## Chm – Rab proteins geranylgeranyltransferase component A 1 in Mus musculus

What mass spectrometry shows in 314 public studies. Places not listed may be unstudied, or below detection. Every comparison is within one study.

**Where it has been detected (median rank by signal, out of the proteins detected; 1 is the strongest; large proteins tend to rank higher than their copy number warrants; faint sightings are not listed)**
midbrain; rank 1200 of 5100 (1 study)
γδT17 cells; rank 1500 of 6100 (1 study)
gonadal adipose tissue; rank 1600 of 6400 (1 study)
NSC-34 cells; rank 1700 of 6300 (1 study)
3T3-L1 adipocytes; rank 1200 of 3000 (1 study)
cortical astrocytes; rank 1800 of 6500 (1 study)
lymph node T cells; rank 2000 of 7000 (1 study)
subcutaneous white adipose tissue; rank 1800 of 6100 (1 study)
sciatic nerve; rank 2000 of 7000 (3 studies, 1900 to 3000)
Th2 cells; rank 2100 of 7200 (2 studies, 1900 to 2200)
T-cell blasts; rank 1700 of 4100 (1 study)
large intestine; rank 2300 of 7300 (1 study)
thalamus; rank 2500 of 8800 (1 study)
blood myeloid cells; rank 2100 of 6000 (1 study)
blood progenitor cells; rank 2500 of 8300 (1 study)
small intestine; rank 2000 of 5200 (1 study)
oocytes; rank 2000 of 4700 (2 studies, 1600 to 2300)
spinal cord neural stem cells; rank 2100 of 5400 (1 study)
B cells; rank 2400 of 6800 (2 studies, 1800 to 2900)
N9 microglia; rank 2300 of 6300 (1 study)
Th17 cells; rank 2000 of 4600 (2 studies, 1900 to 2000)
ML-1 cells; rank 2500 of 7000 (1 study)
dentate gyrus; rank 2100 of 4700 (1 study)
lens fiber cells; rank 1400 of 2400 (1 study)
brain; rank 2400 of 5900 (30 studies, middle half 1800 to 3000)
testis; rank 3000 of 9600 (2 studies, 850 to 5200)
alveolar macrophages; rank 2000 of 4000 (1 study)
MII oocytes; rank 2300 of 5200 (2 studies, 1700 to 2900)
late 2-cell embryo; rank 2300 of 5200 (2 studies, 1700 to 2900)
liver sinusoidal endothelial cells; rank 2600 of 6500 (1 study)
forebrain; rank 2900 of 7600 (1 study)
cortex; rank 2400 of 5400 (2 studies, 2400 to 2500)
cancer-associated fibroblasts; rank 2500 of 5500 (1 study)
MH22a cells; rank 2700 of 6300 (1 study)
embryonic cerebral cortex; rank 2500 of 5300 (1 study)
spinal cord stem cell cultures; rank 3000 of 7700 (1 study)
lung neutrophils; rank 2200 of 4200 (1 study)
cerebral cortex; rank 2600 of 5600 (12 studies, middle half 2100 to 3300)
dorsal root ganglion; rank 3100 of 7900 (3 studies, 2200 to 3800)
bone marrow-derived dendritic cells; rank 2000 of 3200 (1 study)
T cells; rank 3000 of 7400 (1 study)
cultured hippocampal neurons; rank 2400 of 4400 (1 study)
activated splenocytes; rank 2500 of 5000 (1 study)
forearm bone; rank 2900 of 6400 (1 study)
hippocampus; rank 2500 of 4800 (33 studies, middle half 2000 to 2900)
striatum; rank 2700 of 5700 (7 studies, 1000 to 3600)
GT1-7 cells; rank 2200 of 3700 (1 study)
NIH-3T3 cells; rank 2500 of 4900 (3 studies, 2200 to 2600)
MutuDC cells; rank 2900 of 6400 (1 study)
late 1-cell embryo; rank 2600 of 5200 (2 studies, 1800 to 3500)
prefrontal cortex; rank 2700 of 5600 (4 studies, 2000 to 3700)
cortical cultures (Mus musculus with Human alphaherpesvirus 1); rank 2400 of 4100 (1 study)
quadriceps muscle; rank 2600 of 4700 (2 studies, 2500 to 2600)
mini-oocytes; rank 2900 of 6000 (1 study)
nucleus accumbens; rank 2700 of 5400 (1 study)
colon epithelial cells; rank 3000 of 6200 (2 studies, 2000 to 3900)
cytotoxic T cells; rank 3100 of 6700 (4 studies, 2300 to 3100)
olfactory bulb; rank 2600 of 4800 (2 studies, 1900 to 3400)
naive CD4+ T cells; rank 2500 of 4200 (2 studies, 2300 to 2600)
IMG microglial cells; rank 3400 of 7700 (2 studies, 3300 to 3500)
neural progenitor cells; rank 3100 of 6300 (1 study)
Pfa1 cells; rank 2500 of 4100 (1 study)
tenocytes; rank 3100 of 6200 (1 study)
activated B cells; rank 3400 of 7800 (2 studies)
corpus callosum; rank 2800 of 5100 (2 studies, 2600 to 3000)
retina; rank 3400 of 7300 (3 studies, 2400 to 4100)
cultured microglia; rank 3300 of 7000 (1 study)
bone marrow; rank 3500 of 7600 (2 studies, 1800 to 5200)
spinal cord macrophages; rank 3600 of 8400 (1 study)
glomeruli; rank 4000 of 9700 (1 study)
colon; rank 3800 of 8800 (1 study)
liver; rank 3200 of 6100 (34 studies, middle half 2200 to 3800)
left atrium; rank 3000 of 5500 (1 study)
pancreatic islets; rank 3800 of 8500 (2 studies, 3500 to 4100)
right atrium; rank 3000 of 5500 (1 study)
naive CD8+ T cells; rank 2800 of 4700 (2 studies, 2600 to 3100)
full-grown oocytes; rank 2500 of 3800 (2 studies, 2200 to 2900)
brain endothelial cells; rank 3500 of 7200 (1 study)
cortical cultures; rank 2700 of 4200 (1 study)
CD8+ T cells; rank 3400 of 6800 (9 studies, middle half 3000 to 3800)
immortalized bone marrow-derived macrophages; rank 3000 of 5400 (2 studies, 2500 to 3600)
liver endothelial cells; rank 2700 of 4100 (1 study)
left ventricle; rank 3000 of 4900 (1 study)
microglia; rank 3600 of 7000 (5 studies, 1600 to 5400)
C2C12 cells; rank 3600 of 7200 (1 study)
BV-2 cells; rank 3300 of 6200 (3 studies, 2900 to 4300)
marginal zone B cells; rank 3000 of 4900 (1 study)
splenic marginal zone B cells; rank 3000 of 4900 (1 study)
cortical neurons (Mus musculus with West Nile virus); rank 3000 of 4800 (1 study)
femur; rank 3400 of 6200 (1 study)
activated CD4+ T cells; rank 2900 of 4600 (2 studies, 2800 to 3000)
preosteoclasts; rank 3200 of 5600 (1 study)
embryo head; rank 3700 of 7400 (1 study)
CD4+ T cells; rank 3600 of 7100 (6 studies, 2500 to 4200)
cortico-hippocampal neurons; rank 2700 of 4000 (1 study)
right ventricle; rank 3100 of 5100 (1 study)
Ba/F3 cells; rank 3300 of 5700 (1 study)
soleus muscle; rank 3100 of 4900 (2 studies, 2800 to 3500)
pericytes; rank 3200 of 5000 (1 study)
kidney tubules; rank 3500 of 6100 (2 studies, 3400 to 3600)
pelvis; rank 3500 of 6100 (1 study)
embryonic stem cells; rank 3800 of 7200 (6 studies, 2900 to 4400)
thoracic aorta; rank 4000 of 7900 (1 study)
diaphragm; rank 3500 of 6100 (1 study)
B16-F10 cells; rank 3900 of 7400 (1 study)
bone marrow inflammatory monocytes; rank 3700 of 6700 (1 study)
gastric epithelial cells; rank 3000 of 4400 (1 study)
natural killer cells; rank 3100 of 4600 (1 study)
spleen; rank 3700 of 6600 (7 studies, 1800 to 5400)
embryonic fibroblasts; rank 3800 of 6800 (14 studies, middle half 3200 to 4400)
astrocytes; rank 3800 of 6800 (2 studies, 3500 to 4100)
peritoneal mast cells; rank 3200 of 4700 (1 study)
adipose tissue; rank 3700 of 6500 (1 study)
pancreatic cancer organoids; rank 3300 of 5100 (1 study)
macrophages; rank 3400 of 5500 (2 studies, 3300 to 3500)
cortical neurons; rank 4100 of 7700 (2 studies, 3900 to 4300)
cerebellum; rank 3800 of 6700 (4 studies, 3200 to 4500)
spleen B cells; rank 3600 of 5900 (2 studies, 3300 to 4000)
bone marrow-derived macrophages; rank 3700 of 6300 (5 studies, 2000 to 4200)
paw skin; rank 3900 of 6900 (2 studies, 3900 to 4000)
hypothalamus; rank 3700 of 6200 (2 studies, 3400 to 4000)
primary neurons; rank 4500 of 9200 (1 study)
lung tumor; rank 3500 of 5500 (1 study)
bEnd.3 cells; rank 3600 of 5600 (1 study)
Hepa 1-6 cells; rank 4200 of 7800 (1 study)
mIMCD3 cells; rank 3500 of 5500 (1 study)
heart; rank 3700 of 5900 (3 studies, 450 to 5000)
somites; rank 4200 of 7500 (1 study)
BMA3.1A7 cells; rank 3600 of 5500 (1 study)
podocytes; rank 4200 of 7400 (1 study)
splenic red pulp macrophages; rank 3900 of 6400 (1 study)
brown adipose tissue; rank 3900 of 6300 (2 studies, 3100 to 4700)
iKras PDAC cells; rank 3500 of 5100 (1 study)
lung; rank 4200 of 7400 (8 studies, middle half 4000 to 4900)
peritoneal macrophages; rank 4000 of 6800 (1 study)
neural retina; rank 3600 of 5300 (1 study)
intestine; rank 3900 of 6200 (2 studies, 2700 to 5200)
head; rank 3800 of 5800 (1 study)
thymus; rank 4500 of 8000 (1 study)
ovary; rank 4500 of 7900 (1 study)
posterior presomitic mesoderm; rank 4400 of 7400 (1 study)
anterior presomitic mesoderm; rank 4400 of 7500 (1 study)
neuroblastoma tumor; rank 4700 of 8200 (2 studies, 3300 to 6100)
fibroblasts; rank 4600 of 7900 (1 study)
kidney; rank 4200 of 6600 (10 studies, middle half 3600 to 4900)
small cell lung cancer cells; rank 4000 of 5700 (1 study)
spermatogonia; rank 4500 of 7300 (1 study)
pancreas; rank 4700 of 7900 (1 study)
spermatocytes; rank 4400 of 7000 (1 study)
visceral adipose tissue; rank 5000 of 8700 (1 study)
ileum; rank 4200 of 6100 (1 study)
muscle stem cells; rank 4700 of 6900 (1 study)
subcutaneous adipose tissue; rank 5400 of 8700 (1 study)
stomach; rank 5300 of 7700 (3 studies, 1900 to 5700)
hepatoma cells; rank 5700 of 8600 (1 study)

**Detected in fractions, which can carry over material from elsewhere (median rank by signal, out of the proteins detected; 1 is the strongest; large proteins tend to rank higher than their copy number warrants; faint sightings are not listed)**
brain, extracellular vesicles; rank 670 of 3700 (1 study)
hippocampus, cytosol; rank 1700 of 7800 (1 study)
cerebral cortex, cytosol; rank 1800 of 8200 (1 study)

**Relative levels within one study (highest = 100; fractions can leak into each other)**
brain 100, liver 58, kidney 50
BV-2 cells 100, cultured microglia 65, microglia 33
brain 100, liver 54, kidney 52
heart 100, skeletal muscle 32, brain 28, gonadal adipose tissue 16, down to lung 9
dorsal spinal cord 100, sciatic nerve 99, dorsal root ganglion 88, paw skin 34
fractions of 4T1 cells: large extracellular vesicles 100, 2800 g pellet 87, small extracellular vesicles 74, motile vesicles 31, down to blebbisomes 31

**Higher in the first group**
46C mouse embryonic stem cells; 2i + LIF medium vs serum + LIF medium: 1.6× (n=2)
medium conditioned for 24 h by gonadal white adipose tissue adipocytes from high-fat-diet-fed mice; medium from Atg7 knockout adipocytes vs medium from wild type adipocytes, both on high-fat diet: 1.6× (n=4)
cultured primary mouse mast cells; IgE, IL-4 and IL-33 vs untreated: 1.5× (n=4)
mouse MIN6 pancreatic beta-cells; Tmed6 knockdown vs control: 1.6× (n=4)
pancreatic islets of female mice; beta-cell Vps41 knockout vs floxed control: 2.6× (n=3)

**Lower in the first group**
primary B cells from mouse lymph nodes; activated vs naive: 1.9× (n=3)
B cells purified from lymph nodes of adult C57BL/6 mice; anti-CD40 (40 h) vs naive: 1.5× (n=3)
B cells purified from lymph nodes of adult C57BL/6 mice; anti-CD40 + IL-4 (40 h) vs naive: 1.9× (n=3)
B cells purified from lymph nodes of adult C57BL/6 mice; anti-IgM + anti-CD40 + IL-4 (40 h) vs naive: 1.7× (n=3)
B cells purified from lymph nodes of adult C57BL/6 mice; anti-IgM + IL-4 (40 h) vs naive: 1.9× (n=3)
CD8 T cells from spleen of mice; Ant2 knockout vs wild type: quantified only in Wild type (n=5)
mouse embryonic fibroblasts and early iPSC colonies during reprogramming with Yamanaka factors; CYLD-deficient vs wild-type, day 3 of reprogramming: 1.9× (n=3)
mouse embryonic fibroblasts and early iPSC colonies during reprogramming with Yamanaka factors; CYLD-deficient vs wild-type, day 4 of reprogramming: 2.1× (n=3)
mouse embryonic stem cells (E14TG2a) differentiated towards epiblast-like cells; 48 h of epiblast-like cell induction vs untreated: 2.1× (n=4)
mouse embryonic stem cells (E14TG2a) differentiated towards epiblast-like cells; 72 h of epiblast-like cell induction vs untreated: 2× (n=4)
female 1.8 XX mouse embryonic stem cells; XO vs XX wild type: 1.6× (n=6)
hippocampus of adult mice; type 2 diabetes (DMSO vehicle) vs healthy control: 1.9× (n=4)
mouse embryonic fibroblast (MEF) cells; osmotic stress (sucrose 450 mosm/L, 24 h) vs control medium, both mock transfected: 3× (n=5)

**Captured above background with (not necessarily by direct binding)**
streptavidin pull-downs of biotin-tetrazine clicked proteins from mouse DC2.4 dendritic cells; 10 µM sterculic acid vs vehicle, no LPS: 2.2× (n=3)
streptavidin pull-downs of biotin-tetrazine clicked proteins from mouse DC2.4 dendritic cells; 10 µM sterculic acid vs vehicle, both after 100 ng/mL LPS for 24 h: 2.9× (n=3)

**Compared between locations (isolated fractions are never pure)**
extracellular vesicles from mouse 4T1 breast cancer cells; MoVes vs small EVs: 2× lower (n=3)
extracellular vesicles from mouse 4T1 breast cancer cells; MoVes vs large EVs: 3.4× lower (n=3)
Mus musculus; kidney vs brain: 2× lower (n=2)
Mus musculus; liver vs brain: 1.7× lower (n=2)
Mus musculus; liver vs brain: 1.9× lower (n=2)
Mus musculus T-cell blasts; TIS vs parental cell lysate: 2× lower (n=3)
Mus musculus T-cell blasts; exosomes vs parental cell lysate: 3.3× lower (n=3)

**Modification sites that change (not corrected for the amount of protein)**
S664 phosphorylation (Q9QXG2): mouse Ba/F3 pro-B cells expressing JAK2; JAK2 V617F vs wild-type JAK2, both untreated: quantified only in V617F untreated (n=4)
T221 phosphorylation (Q9QXG2): hippocampus of adult male C57BL/6N mice; pilocarpine-induced status epilepticus vs mock treatment, both 24 h after, diazepam given to both: 1.4× lower (n=4)